Os01g0721900 protein (Os01g0721900), Oryza sativa

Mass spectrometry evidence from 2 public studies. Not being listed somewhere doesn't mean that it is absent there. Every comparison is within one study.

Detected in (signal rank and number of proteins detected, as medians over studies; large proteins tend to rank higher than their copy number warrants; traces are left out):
• cultured cells | rank 150 of 1900 (1 study)
• shoot (Oryza sativa with Rhizoctonia solani) | rank 2400 of 4300 (1 study)
• shoot | rank 2900 of 4300 (1 study)